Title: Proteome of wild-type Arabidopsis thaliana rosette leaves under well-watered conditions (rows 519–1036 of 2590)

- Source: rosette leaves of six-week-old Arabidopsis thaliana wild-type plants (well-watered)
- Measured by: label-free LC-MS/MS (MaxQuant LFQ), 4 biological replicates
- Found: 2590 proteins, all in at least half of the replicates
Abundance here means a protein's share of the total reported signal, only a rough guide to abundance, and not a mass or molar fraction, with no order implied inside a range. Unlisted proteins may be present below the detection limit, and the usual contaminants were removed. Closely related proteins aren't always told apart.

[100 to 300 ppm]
symbol,protein name
AAE15,"Long-chain-fatty-acid--[acyl-carrier-protein] ligase AEE15, chloroplastic"
AAE3,Oxalate--CoA ligase
ACA8,"Calcium-transporting ATPase 8, plasma membrane-type"
accD,"Acetyl-coenzyme A carboxylase carboxyl transferase subunit beta, chloroplastic"
ACLA-3,ATP-citrate synthase alpha chain protein 3
ACS,"Acetyl-coenzyme A synthetase, chloroplastic/glyoxysomal"
ACX1,Peroxisomal acyl-coenzyme A oxidase 1
ADF3,Actin-depolymerizing factor 3
AER,NADPH-dependent oxidoreductase 2-alkenal reductase
AGAL1,Alpha-galactosidase 1
AGAL3,Alpha-galactosidase 3
AHA11/AHA4,"ATPase 11, plasma membrane-type"
AIG2B,Protein AIG2 B
AIM1,Peroxisomal fatty acid beta-oxidation multifunctional protein AIM1
AIP1-2,Actin-interacting protein 1-2
AKR2A,Ankyrin repeat domain-containing protein 2A
AKR2B,Ankyrin repeat domain-containing protein 2B
ALDH10A8,"Aminoaldehyde dehydrogenase ALDH10A8, chloroplastic"
ALDH12A1,"Delta-1-pyrroline-5-carboxylate dehydrogenase 12A1, mitochondrial"
ALDH7B4,Aldehyde dehydrogenase family 7 member B4
ALEU,Thiol protease aleurain
AOC1,"Allene oxide cyclase 1, chloroplastic"
APA1,Aspartic proteinase A1
APT1,"Adenine phosphoribosyltransferase 1, chloroplastic"
APXS,"L-ascorbate peroxidase S, chloroplastic/mitochondrial"
ARL8A,ADP-ribosylation factor-like protein 8a
ASN2,Asparagine synthetase [glutamine-hydrolyzing] 2
ASNAP2,Alpha-soluble NSF attachment protein 2
ASP2,"Aspartate aminotransferase, cytoplasmic isozyme 1"
ASPG1,Protein ASPARTIC PROTEASE IN GUARD CELL 1
At1g01080,RNA-binding (RRM/RBD/RNP motifs) family protein
AT1G03230.1,
At1g04170,protein-synthesizing GTPase
At1g04420,Aldo/keto reducatase family protein
At1g06690,"Uncharacterized oxidoreductase At1g06690, chloroplastic"
At1g08110,Lactoylglutathione lyase
At1g09620,"Leucine--tRNA ligase, cytoplasmic"
At1g09640,Probable elongation factor 1-gamma 1
At1g12230,transaldolase
At1g14810,Semialdehyde dehydrogenase family protein
AT1G17100.1,
At1g21440,At1g21440
At1g21670,(thale cress) hypothetical protein
At1g33600,Leucine-rich repeat (LRR) family protein
At1g55450,S-adenosyl-L-methionine-dependent methyltransferases superfamily protein
At1g58270,Expressed protein
At1g62020,Coatomer subunit alpha-1
At1g66430,"Probable fructokinase-6, chloroplastic"
At1g74260,"Probable phosphoribosylformylglycinamidine synthase, chloroplastic/mitochondrial"
At1g76160,"Pectinesterase, putative"
At1g78820,EP1-like glycoprotein 1
At2g19940,"Probable N-acetyl-gamma-glutamyl-phosphate reductase, chloroplastic"
At2g20360,"NADH dehydrogenase [ubiquinone] 1 alpha subcomplex subunit 9, mitochondrial"
At2g21250,NAD(P)-linked oxidoreductase superfamily protein
At2g21870,"Probable ATP synthase 24 kDa subunit, mitochondrial"
At2g21960,Expressed protein
At2g22230,3-hydroxyacyl-[acyl-carrier-protein] dehydratase
At2g24420,AT2G24420 protein
At2g27680,At2g27680/F15K20.22
At2g32240,At2g32240/F22D22.1
AT2G37970.1,
At2g42690,Phospholipase A1-IIdelta
At2g43945,Cysteine sulfinate desulfinase/cysteine desulfurase and related enzymes
At2g44640,Expressed protein
At2g45990,Ribosomal RNA small subunit methyltransferase G
At2g47710,Adenine nucleotide alpha hydrolases-like superfamily protein
At3g02730,"Thioredoxin F1, chloroplastic"
At3g02880,Probable inactive receptor kinase At3g02880
At3g08740,Elongation factor P (EF-P) family protein
At3g11710,"Lysine--tRNA ligase, cytoplasmic"
At3g11930,UspA domain-containing protein
At3g12800,"Peroxisomal 2,4-dienoyl-CoA reductase [(3E)-enoyl-CoA-producing]"
At3g13860,"Chaperonin CPN60-like 2, mitochondrial"
At3g17020,AT3g17020/K14A17_14
At3g24170,"Glutathione reductase, cytosolic"
At3g47070,Uncharacterized protein At3g47070
At3g52300,"ATP synthase subunit d, mitochondrial"
AT3G52500.1,
AT3G53990.1,
At3g58140,"Phenylalanine--tRNA ligase, chloroplastic/mitochondrial"
At3g61260,Uncharacterized protein At3g61260
At3g61870,Plant/protein
At3g62120,"Proline--tRNA ligase, cytoplasmic"
At4g02580,"NADH dehydrogenase [ubiquinone] flavoprotein 2, mitochondrial"
At4g09670,Uncharacterized oxidoreductase At4g09670
At4g10300,(S)-ureidoglycine aminohydrolase cupin domain-containing protein
At4g18810,NAD(P)-binding Rossmann-fold superfamily protein
At4g21580,Enoyl reductase (ER) domain-containing protein
At4g22690,Putative cytochrome P450 protein
At4g24830,"Argininosuccinate synthase, chloroplastic"
At4g25900,glucose-6-phosphate 1-epimerase
At4g31480/At4g31490,Coatomer subunit beta-1
At4g38220,N-acyl-aliphatic-L-amino acid amidohydrolase
At4g39970,Haloacid dehalogenase-like hydrolase domain-containing protein At4g39970
At5g02160,(thale cress) hypothetical protein
At5g02940,Putative ion channel POLLUX-like 1
AT5G03880.1,
At5g06060,Tropinone reductase homolog At5g06060
At5g08530,"NADH dehydrogenase [ubiquinone] flavoprotein 1, mitochondrial"
At5g10160,3-hydroxyacyl-[acyl-carrier-protein] dehydratase
At5g11200,RNA helicase
At5g11420,BIIDXI-like protein At5g11420
At5g12940,Leucine-rich repeat-containing N-terminal plant-type domain-containing protein
At5g13030,Selenoprotein O
AT5G13420.1,
At5g13980,Probable alpha-mannosidase At5g13980
At5g14260,Uncharacterized protein At5g14260
At5g19140,(thale cress) hypothetical protein
AT5G19820.1,
At5g24490,30S ribosomal protein
At5g25754,Eukaryotic translation initiation factor 3 subunit L
At5g27470,"Serine--tRNA ligase, cytoplasmic"
At5g28840,"GDP-mannose 3,5-epimerase"
At5g35170,"Adenylate kinase 5, chloroplastic"
AT5G36210.1,
AT5G37360.1,
At5g38520,AB hydrolase-1 domain-containing protein
At5g39410,Probable mitochondrial saccharopine dehydrogenase-like oxidoreductase At5g39410
At5g52840,"Probable NADH dehydrogenase [ubiquinone] 1 alpha subcomplex subunit 5, mitochondrial"
At5g53850,Probable bifunctional methylthioribulose-1-phosphate dehydratase/enolase-phosphatase E1
At5g66530,glucose-6-phosphate 1-epimerase
ATJ3,Chaperone protein dnaJ 3
BAM2,"Beta-amylase 2, chloroplastic"
BAM3,"Beta-amylase 3, chloroplastic"
BCAT3,"Branched-chain-amino-acid aminotransferase 3, chloroplastic"
BCAT4,Methionine aminotransferase BCAT4
BG2,"Glucan endo-1,3-beta-glucosidase, acidic isoform"
BGAL6,Beta-galactosidase 6
BXL7,Probable beta-D-xylosidase 7
CAD4,Cinnamyl alcohol dehydrogenase 4
CAD7,Cinnamyl alcohol dehydrogenase 7
CAD9,Probable cinnamyl alcohol dehydrogenase 9
CAP1,Cyclase-associated protein 1
CBR1,NADH--cytochrome b5 reductase 1
CBR2,NADH-cytochrome b5 reductase-like protein
CBSX3,"CBS domain-containing protein CBSX3, mitochondrial"
CCT3,T-complex protein 1 subunit gamma
CCT6A,T-complex protein 1 subunit zeta 1
CCT7,T-complex protein 1 subunit eta
CCT8,T-complex protein 1 subunit theta
CHL,Chloroplastic lipocalin
CHLG,"Chlorophyll synthase, chloroplastic"
CHLH,"Magnesium-chelatase subunit ChlH, chloroplastic"
CIP1,COP1-interactive protein 1
CLB,Calcium-dependent lipid-binding protein
clpP1,Chloroplastic ATP-dependent Clp protease proteolytic subunit 1
CLPP4,"ATP-dependent Clp protease proteolytic subunit 4, chloroplastic"
CLPP6,"ATP-dependent Clp protease proteolytic subunit 6, chloroplastic"
CLPR3,"ATP-dependent Clp protease proteolytic subunit-related protein 3, chloroplastic"
CLPR4,"ATP-dependent Clp protease proteolytic subunit-related protein 4, chloroplastic"
CLPT2,"ATP-dependent Clp protease ATP-binding subunit CLPT2, chloroplastic"
CPK3,Calcium-dependent protein kinase 3
CYC1-1,"Cytochrome c1 1, heme protein, mitochondrial"
CYFBP,"Fructose-1,6-bisphosphatase, cytosolic"
CYN,Cyanate hydratase
CYP18-3,Peptidyl-prolyl cis-trans isomerase CYP18-3
CYP19-1,Peptidyl-prolyl cis-trans isomerase CYP19-1
CYP71B7,Cytochrome P450 71B7
CYP79F1/CYP79F2,Dihomomethionine N-hydroxylase
CYP83A1,Cytochrome P450 83A1
CYP83B1,Cytochrome P450 83B1
CYP97B3,"Cytochrome P450 97B3, chloroplastic"
CYTB5-D,Cytochrome B5 isoform D
CYTB5-E,Cytochrome b5 isoform E
CYTC-2,Cytochrome c-2
DBP,Remorin
DCD,"Bifunctional D-cysteine desulfhydrase/1-aminocyclopropane-1-carboxylate deaminase, mitochondrial"
DEGP2,"Protease Do-like 2, chloroplastic"
DHAD,"Dihydroxy-acid dehydratase, chloroplastic"
DHQS,"3-dehydroquinate synthase, chloroplastic"
DHS2,"Phospho-2-dehydro-3-deoxyheptonate aldolase 2, chloroplastic"
DIM,Delta(24)-sterol reductase
DIT2-1,"Dicarboxylate transporter 2.1, chloroplastic"
DJ1A,Protein DJ-1 homolog A
DRP1A,Phragmoplastin DRP1A
DRP2B,Dynamin-2B
DXR,"1-deoxy-D-xylulose 5-phosphate reductoisomerase, chloroplastic"
EBP1,ERBB-3 BINDING PROTEIN 1
EGY2,"Probable zinc metalloprotease EGY2, chloroplastic"
EIF(ISO)4G1,Eukaryotic translation initiation factor isoform 4G-1
ELF5A-2,Eukaryotic translation initiation factor 5A-2
EMB1027,"Arginine--tRNA ligase, chloroplastic/mitochondrial"
EMB86,"Alanine--tRNA ligase, chloroplastic/mitochondrial"
ERD7,"Protein EARLY-RESPONSIVE TO DEHYDRATION 7, chloroplastic"
EXPA6,Expansin-A6
FAP1,Fatty-acid-binding protein 1
FIB1/FIB2,rRNA 2'-O-methyltransferase fibrillarin 1
FKBP13,"Peptidyl-prolyl cis-trans isomerase FKBP13, chloroplastic"
FKBP16-4,"Peptidyl-prolyl cis-trans isomerase FKBP16-4, chloroplastic"
FKBP62,Peptidyl-prolyl cis-trans isomerase FKBP62
FLU,"Protein FLUORESCENT IN BLUE LIGHT, chloroplastic"
FQR1/At4g27270,NAD(P)H dehydrogenase (quinone) FQR1
FTSH8,"ATP-dependent zinc metalloprotease FTSH 8, chloroplastic"
FTSZ2-1,"Cell division protein FtsZ homolog 2-1, chloroplastic"
FUM1,"Fumarate hydratase 1, mitochondrial"
G6PD1,"Glucose-6-phosphate 1-dehydrogenase 1, chloroplastic"
G6PD5,"Glucose-6-phosphate 1-dehydrogenase 5, cytoplasmic"
GASA1,Gibberellin-regulated protein 1
GBSS1,"Granule-bound starch synthase 1, chloroplastic/amyloplastic"
GC1,"Epimerase family protein SDR39U1 homolog, chloroplastic"
GDH1,Glutamate dehydrogenase 1
GER3,Germin-like protein subfamily 3 member 3
GGAT2,Glutamate--glyoxylate aminotransferase 2
GGP1,Gamma-glutamyl peptidase 1
GLB1,Nitrogen regulatory protein P-II homolog
GLN1-1,Glutamine synthetase cytosolic isozyme 1-1
GLYR1,Glyoxylate/succinic semialdehyde reductase 1
GPX1,"Phospholipid hydroperoxide glutathione peroxidase 1, chloroplastic"
GRF2,14-3-3-like protein GF14 omega
GRF4,14-3-3-like protein GF14 phi
GRF5,14-3-3-like protein GF14 upsilon
GRF8,14-3-3-like protein G-BOX factor 14 kappa
GRXC2,Glutaredoxin-C2
GRXS16,"Bifunctional monothiol glutaredoxin-S16, chloroplastic"
GSA1,"Glutamate-1-semialdehyde 2,1-aminomutase 1, chloroplastic"
GSH1,"Glutamate--cysteine ligase, chloroplastic"
GSH2,"Glutathione synthetase, chloroplastic"
GSTF6/GSTF7,Glutathione S-transferase F6
GSTU5,Glutathione S-transferase U5
HCF173,"Protein HIGH CHLOROPHYLL FLUORESCENCE PHENOTYPE 173, chloroplastic"
HEME1,"Uroporphyrinogen decarboxylase 1, chloroplastic"
HEXO1,Beta-hexosaminidase 1
HHL1,"Protein HHL1, chloroplastic"
HIR3,Hypersensitive-induced response protein 3
HISN8,"Histidinol dehydrogenase, chloroplastic"
HPR2,Glyoxylate/hydroxypyruvate reductase A HPR2
HXK1,Hexokinase-1
IBI1,"Aspartate--tRNA ligase 2, cytoplasmic"
IDH1,"Isocitrate dehydrogenase [NAD] regulatory subunit 1, mitochondrial"
IDH5,"Isocitrate dehydrogenase [NAD] catalytic subunit 5, mitochondrial"
IDH6,"Isocitrate dehydrogenase [NAD] catalytic subunit 6, mitochondrial"
IMDH3,"3-isopropylmalate dehydrogenase 3, chloroplastic"
IMPA2,Importin subunit alpha-2
ISA3,"Isoamylase 3, chloroplastic"
ISPG,"4-hydroxy-3-methylbut-2-en-1-yl diphosphate synthase (ferredoxin), chloroplastic"
JAL5,Jacalin-related lectin 5
KEA1,"K(+) efflux antiporter 1, chloroplastic"
KPNB1,Importin subunit beta-1
LACS8,Long chain acyl-CoA synthetase 8
LEA14,Probable desiccation-related protein LEA14
LHCB4.3,"Chlorophyll a-b binding protein CP29.3, chloroplastic"
LYSA2,"Diaminopimelate decarboxylase 2, chloroplastic"
MAM1,"Methylthioalkylmalate synthase 1, chloroplastic"
MDAR2,Monodehydroascorbate reductase 2
MFP1,MAR-binding filament-like protein 1
MLP423,MLP-like protein 423
MP3,Probable steroid-binding protein 3
MPH1,Protein MAINTENANCE OF PSII UNDER HIGH LIGHT 1
MSR4,"Peptide methionine sulfoxide reductase A4, chloroplastic"
MTHFR2,Methylenetetrahydrofolate reductase (NADH) 2
NAA15,N-terminal acetyltransferase A complex auxiliary subunit NAA15
NAD-ME1,"NAD-dependent malic enzyme 1, mitochondrial"
NAD7,NADH dehydrogenase [ubiquinone] iron-sulfur protein 2
NCL,Sodium/calcium exchanger NCL
ndhI,"NAD(P)H-quinone oxidoreductase subunit I, chloroplastic"
NMT2,Phosphoethanolamine N-methyltransferase 2
NRS/ER,"Bifunctional dTDP-4-dehydrorhamnose 3,5-epimerase/dTDP-4-dehydrorhamnose reductase"
NSF,Vesicle-fusing ATPase
NTR2,Thioredoxin reductase 2
NTRC,NADPH-dependent thioredoxin reductase 3
OEP163,"Outer envelope pore protein 16-3, chloroplastic/mitochondrial"
OHP2,"Light-harvesting complex-like protein OHP2, chloroplastic"
OPR3,12-oxophytodienoate reductase 3
OST48,Dolichyl-diphosphooligosaccharide--protein glycosyltransferase 48 kDa subunit
OVA6,"Proline--tRNA ligase, chloroplastic/mitochondrial"
PAA2,Proteasome subunit alpha type-6-B
PAB2/PAB1,Proteasome subunit alpha type-2-B
PAC1,Proteasome subunit alpha type-4-A
PAE11,Pectin acetylesterase 11
PAF1,Proteasome subunit alpha type-1-A
PAG1,Proteasome subunit alpha type-3
PAP12,"Probable plastid-lipid-associated protein 12, chloroplastic"
PAP13,"Probable plastid-lipid-associated protein 13, chloroplastic"
PAP2,"Probable plastid-lipid-associated protein 2, chloroplastic"
PAP26,Bifunctional purple acid phosphatase 26
PAP8,"Probable plastid-lipid-associated protein 8, chloroplastic"
PAP9,"Probable plastid-lipid-associated protein 9, chloroplastic"
PATL3,Patellin-3
PBA1,Proteasome subunit beta type-6
PBB2,Proteasome subunit beta type-7-B
PBD2,Proteasome subunit beta type-2-B
PBF1,Proteasome subunit beta type-1
PDH-E1 ALPHA,"Pyruvate dehydrogenase E1 component subunit alpha-3, chloroplastic"
PDIL1-2,Protein disulfide isomerase-like 1-2
PDIL1-4,Protein disulfide isomerase-like 1-4
PDX13,Pyridoxal 5'-phosphate synthase subunit PDX1.3
PED1,"3-ketoacyl-CoA thiolase 2, peroxisomal"
PER12,Peroxidase 12
PEX11D,Peroxisomal membrane protein 11D
PFP-ALPHA1,Pyrophosphate--fructose 6-phosphate 1-phosphotransferase subunit alpha 1
PGD2,"6-phosphogluconate dehydrogenase, decarboxylating 2"
PGIC,"Glucose-6-phosphate isomerase, cytosolic"
PGM2,"Probable 2,3-bisphosphoglycerate-independent phosphoglycerate mutase 2"
PHB2,"Prohibitin-2, mitochondrial"
PHOT2,Phototropin-2
PIP1-1,Aquaporin PIP1-1
PIP2-6,Probable aquaporin PIP2-6
PKP1,"Plastidial pyruvate kinase 1, chloroplastic"
PKP2,Plastidial pyruvate kinase 2
PLAT2,PLAT domain-containing protein 2
PLC2,Phosphoinositide phospholipase C 2
PMM,Phosphomannomutase
PNP1,"Polyribonucleotide nucleotidyltransferase 1, chloroplastic"
PNSB1,"Photosynthetic NDH subunit of subcomplex B 1, chloroplastic"
PNSB2,"Photosynthetic NDH subunit of subcomplex B 2, chloroplastic"
PNSL1,"Photosynthetic NDH subunit of lumenal location 1, chloroplastic"
PNSL2,"Photosynthetic NDH subunit of lumenal location 2, chloroplastic"
PNSL3,"Photosynthetic NDH subunit of lumenal location 3, chloroplastic"
PNSL5,"Photosynthetic NDH subunit of lumenal location 5, chloroplastic"
PP2AA1,Serine/threonine-protein phosphatase 2A 65 kDa regulatory subunit A alpha isoform
PPD1,"PsbP domain-containing protein 1, chloroplastic"
PPD4,"PsbP domain-containing protein 4, chloroplastic"
PPD5,"PsbP domain-containing protein 5, chloroplastic"
PPD6,"PsbP domain-containing protein 6, chloroplastic"
PPDK,"Pyruvate, phosphate dikinase 1, chloroplastic"
PPOX1,"Protoporphyrinogen oxidase 1, chloroplastic"
PRF2,Profilin-2
PRXIIB,Peroxiredoxin-2B
PSAT1,"Phosphoserine aminotransferase 1, chloroplastic"
PSRP2,Small ribosomal subunit protein cS22
PSRP5,Large ribosomal subunit protein cL37
PUMP1,Mitochondrial uncoupling protein 1
RABA1C,Ras-related protein RABA1c
RABC1,Ras-related protein RABC1
RABE1C,Ras-related protein RABE1c
RABG3F,Ras-related protein RABG3f
RABH1B,Ras-related protein RABH1b
RBG8,Glycine-rich RNA-binding protein 8
RCCR,"Red chlorophyll catabolite reductase, chloroplastic"
RGGC,RGG repeats nuclear RNA binding protein C
RH3,"DEAD-box ATP-dependent RNA helicase 3, chloroplastic"
RH37,DEAD-box ATP-dependent RNA helicase 37
RHD3,Protein ROOT HAIR DEFECTIVE 3
RHM1,"Trifunctional UDP-glucose 4,6-dehydratase/UDP-4-keto-6-deoxy-D-glucose 3,5-epimerase/UDP-4-keto-L-rhamnose-reductase RHM1"
RPL13,Large ribosomal subunit protein uL13c
RPL13AA,Large ribosomal subunit protein uL13z
RPL17,Large ribosomal subunit protein bL17c
RPL18,Large ribosomal subunit protein uL18c
RPL19A,Large ribosomal subunit protein eL19x
RPL21,Large ribosomal subunit protein bL21c
RPL21E/RPL21A,Large ribosomal subunit protein eL21x/eL21w
rpl22,Large ribosomal subunit protein uL22c
RPL22C,Large ribosomal subunit protein eL22y
RPL24,Large ribosomal subunit protein uL24c
RPL27,Large ribosomal subunit protein bL27c
RPL29,Large ribosomal subunit protein uL29c
RPL30C/RPL30A,Large ribosomal subunit protein eL30x
RPL35AB/RPL35AA,Large ribosomal subunit protein eL33z
RPL37AC/RPL37AB,Large ribosomal subunit protein eL43y
RPL6A,Large ribosomal subunit protein eL6z
RPL7AB,Large ribosomal subunit protein eL8y
RPL7C/RPL7D,Large ribosomal subunit protein uL30x
RPN11,26S proteasome non-ATPase regulatory subunit 14 homolog
RPN1A,26S proteasome non-ATPase regulatory subunit 2 homolog A
RPN2,Dolichyl-diphosphooligosaccharide--protein glycosyltransferase subunit 2
RPN2A,26S proteasome non-ATPase regulatory subunit 1 homolog A
RPN3A,26S proteasome non-ATPase regulatory subunit 3 homolog A
RPN5A/RPN5B,26S proteasome non-ATPase regulatory subunit 12 homolog A
RPN6,26S proteasome non-ATPase regulatory subunit 11 homolog
RPN7,26S proteasome non-ATPase regulatory subunit 6 homolog
RPP2B,Large ribosomal subunit protein P2y
RPS10,Small ribosomal subunit protein uS10c
RPS10B,Small ribosomal subunit protein eS10y
rps11,Small ribosomal subunit protein uS11c
RPS12A,Small ribosomal subunit protein eS12z
rps15,Small ribosomal subunit protein uS15c
RPS16-1,Small ribosomal subunit protein bS16cy
RPS17,Small ribosomal subunit protein uS17c
RPS17C/RPS17B/RPS17D/…,Small ribosomal subunit protein eS17x
RPS19A,Small ribosomal subunit protein eS19z
RPS20A,Small ribosomal subunit protein uS10z/uS10x
RPS24A,Small ribosomal subunit protein eS24z
RPS24B,Small ribosomal subunit protein eS24y
RPS26B,Small ribosomal subunit protein eS26z
RPS2B/RPS2A/RPS2D,Small ribosomal subunit protein uS5y/uS5u/uS5v
RPS3A,Small ribosomal subunit protein uS3z
RPS3AB,Small ribosomal subunit protein eS1y
RPS7C,Small ribosomal subunit protein eS7x
RPS9,Small ribosomal subunit protein uS9c
RPT1A,26S proteasome regulatory subunit 7 homolog A
RPT2A/RPT2B,26S proteasome regulatory subunit 4 homolog A
RPT3,26S proteasome regulatory subunit 6B homolog
RTNLB1,Reticulon-like protein B1
SAHH2,Adenosylhomocysteinase 2
SAL1,"3'(2'),5'-bisphosphate nucleotidase 1"
SBE2.1,"1,4-alpha-glucan-branching enzyme 2-1, chloroplastic/amyloplastic"
SBT1.4,Subtilisin-like protease SBT1.4
SBT1.6,Subtilisin-like protease SBT1.6
SBT1.7,Subtilisin-like protease SBT1.7
SCPL35,Serine carboxypeptidase-like 35
SCY1,"Preprotein translocase subunit SCY1, chloroplastic"
SDH,Sorbitol dehydrogenase
SDH1-1,"Succinate dehydrogenase [ubiquinone] flavoprotein subunit 1, mitochondrial"
SEC31B,Protein transport protein SEC31 homolog B
SECA1,"Protein translocase subunit SECA1, chloroplastic"
SFR2,"Galactolipid galactosyltransferase SFR2, chloroplastic"
SKU5,Monocopper oxidase-like protein SKU5
SOX,Sulfite oxidase
SPDSYN2,Spermidine synthase 2
SPP2,Probable sucrose-phosphatase 2
SPS1,Sucrose-phosphate synthase 1
SSU1,3-isopropylmalate dehydratase small subunit 1
STN7,"Serine/threonine-protein kinase STN7, chloroplastic"
STN8,"Serine/threonine-protein kinase STN8, chloroplastic"
STR10,Rhodanese-like domain-containing protein 10
SUR1,S-alkyl-thiohydroximate lyase SUR1
SUS1,Sucrose synthase 1
SYNC1,"Asparagine--tRNA ligase, cytoplasmic 1"
TGH,G patch domain-containing protein TGH
THRRS,"Threonine--tRNA ligase, mitochondrial 1"
TIF3A1,Eukaryotic translation initiation factor 3 subunit A
TIF3B1,Eukaryotic translation initiation factor 3 subunit B
TIF3E1,Eukaryotic translation initiation factor 3 subunit E
TIP1-1,Aquaporin TIP1-1
TMN9,Transmembrane 9 superfamily member 9
TOC75-3,"Protein TOC75-3, chloroplastic"
TS1,"Threonine synthase 1, chloroplastic"
TSB1,"Tryptophan synthase beta chain 1, chloroplastic"
TSN2,Ribonuclease TUDOR 2
TUBB5/TUBB1,Tubulin beta-5 chain
TWN2,"Valine--tRNA ligase, mitochondrial 1"
UBA1,Ubiquitin-activating enzyme E1 1
UCR1-1/UCR1-2,"Cytochrome b-c1 complex subunit Rieske-1, mitochondrial"
UGD3,UDP-glucose 6-dehydrogenase 3
UGP1,UTP--glucose-1-phosphate uridylyltransferase 1
UGT88A1,UDP-glycosyltransferase 88A1
UXS3/UXS5/UXS6,UDP-glucuronic acid decarboxylase 3
VCS,Enhancer of mRNA-decapping protein 4
VDAC2,Mitochondrial outer membrane protein porin 2
VDAC3,Mitochondrial outer membrane protein porin 3
VDE1,"Violaxanthin de-epoxidase, chloroplastic"
VEP1,"3-oxo-Delta(4,5)-steroid 5-beta-reductase"
VHA-d1,V-type proton ATPase subunit d1
VIPP1,"Membrane-associated protein VIPP1, chloroplastic"
VLN2,Villin-2
VSR4,Vacuolar-sorting receptor 4
XTH7,Probable xyloglucan endotransglucosylase/hydrolase protein 7
XYLA,Xylose isomerase
YMF19,ATP synthase protein YMF19
ZDS1,"Zeta-carotene desaturase, chloroplastic/chromoplastic"

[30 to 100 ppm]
gene,protein
ALDH3F1,Aldehyde dehydrogenase family 3 member F1
ANN2,Annexin D2
At1g52360,Coatomer subunit beta'-2
AT2G30200.1,
At2g33210,"Chaperonin CPN60-like 1, mitochondrial"
At3g02200,Eukaryotic translation initiation factor 3 subunit M
At3g12390,Nascent polypeptide-associated complex subunit alpha-like protein 1
At3g26450,"Major latex protein, putative"
AT3G61820.1,
At3g63540,"Thylakoid lumenal 19 kDa protein, chloroplastic"
AT4G16450.2,
AT4G22010.1,
At5g05010,Coatomer subunit delta
At5g08300,"Succinate--CoA ligase [ADP-forming] subunit alpha-1, mitochondrial"
At5g10920,"Argininosuccinate lyase, chloroplastic"
At5g35970,AT5G35970 protein
At5g39570,Uncharacterized protein At5g39570
At5g48220,indole-3-glycerol-phosphate synthase
BGLU42,Beta-glucosidase 42
CCT1,T-complex protein 1 subunit alpha
CCT4,T-complex protein 1 subunit delta
CDSP32,"Thioredoxin-like protein CDSP32, chloroplastic"
CHC2,Clathrin heavy chain 2
CIB22,NADH dehydrogenase [ubiquinone] 1 beta subcomplex subunit 9
CLPP3,"ATP-dependent Clp protease proteolytic subunit 3, chloroplastic"
COX6B-1,Cytochrome c oxidase subunit 6b-1
CRT3,Calreticulin-3
CuAOalpha2,"Amine oxidase [copper-containing] alpha 2, peroxisomal"
DAPB1,"4-hydroxy-tetrahydrodipicolinate reductase 1, chloroplastic"
DIR20,Dirigent protein 20
DRP1E,Phragmoplastin DRP1E
DVR,"Divinyl chlorophyllide a 8-vinyl-reductase, chloroplastic"
EMB2761,"Threonine--tRNA ligase, chloroplastic/mitochondrial 2"
FAB2,"Stearoyl-[acyl-carrier-protein] 9-desaturase 7, chloroplastic"
FKBP17-2,"Peptidyl-prolyl cis-trans isomerase FKBP17-2, chloroplastic"
GLYR2,"Glyoxylate/succinic semialdehyde reductase 2, chloroplastic"
GSTU27,Glutathione S-transferase U27
JMJ30,Lysine-specific demethylase JMJ30
KAB1,Probable voltage-gated potassium channel subunit beta
LAP2/LAP3,"Leucine aminopeptidase 2, chloroplastic"
LIL3.1,"Light-harvesting complex-like protein 3 isotype 1, chloroplastic"
LPA3,Protein LPA3
MLP43,MLP-like protein 43
MMT1,Methionine S-methyltransferase
ndhN,"NAD(P)H-quinone oxidoreductase subunit N, chloroplastic"
ndhU,"NAD(P)H-quinone oxidoreductase subunit U, chloroplastic"
NRP1,Nodulin-related protein 1
NSP1/NSP4,Thiohydroximate-O-sulfate sulfur/sulfate-lyase (nitrile-forming) NSP1
NUDT3,Nudix hydrolase 3
OVA3,"Glutamate--tRNA ligase, chloroplastic/mitochondrial"
P23-1,Co-chaperone protein p23-1
PAO,"Pheophorbide a oxygenase, chloroplastic"
PBE1,Proteasome subunit beta type-5-A
PDS,"15-cis-phytoene desaturase, chloroplastic/chromoplastic"
PPC3-1.2,Probable protein phosphatase 2C 20
PPD3,"PsbP domain-containing protein 3, chloroplastic"
PYRB,"Aspartate carbamoyltransferase, chloroplastic"
RNJ,Ribonuclease J
RPL24B,Large ribosomal subunit protein eL24y
RPL36C,Large ribosomal subunit protein eL36x
RPL38A,Large ribosomal subunit protein eL38z/eL38y
RPN12A,26S proteasome non-ATPase regulatory subunit 8 homolog A
RPP2A,Large ribosomal subunit protein P2z
rps19,Small ribosomal subunit protein uS19c
RPS3C,Small ribosomal subunit protein uS3x
RPT5A/RPT5B,26S proteasome regulatory subunit 6A homolog A
SBT4.1,Subtilisin-like protease SBT4.1
SCD1,DENN domain and WD repeat-containing protein SCD1
SCPL49,Serine carboxypeptidase-like 49
SDR1,(+)-neomenthol dehydrogenase
SOT17,Cytosolic sulfotransferase 17
STR1,"Thiosulfate/3-mercaptopyruvate sulfurtransferase 1, mitochondrial"
STR11,"Rhodanese-like domain-containing protein 11, chloroplastic"
TIC40,"Protein TIC 40, chloroplastic"
TSN1,Ribonuclease TUDOR 1
UBP12,Ubiquitin C-terminal hydrolase 12
UGD2,UDP-glucose 6-dehydrogenase 2
UVR8,Ultraviolet-B receptor UVR8